MARK3 (Non-specific serine/threonine protein kinase) in Gallus gallus

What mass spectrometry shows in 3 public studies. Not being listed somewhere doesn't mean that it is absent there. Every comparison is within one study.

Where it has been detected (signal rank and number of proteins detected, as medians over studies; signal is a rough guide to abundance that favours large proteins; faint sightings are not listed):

- DT40 cells  rank 3700 of 6100 (1 study)
- bursa of Fabricius (Gallus gallus with Reticuloendotheliosis virus)  rank 3800 of 5600 (1 study)
- midbrain  rank 4000 of 5800 (1 study)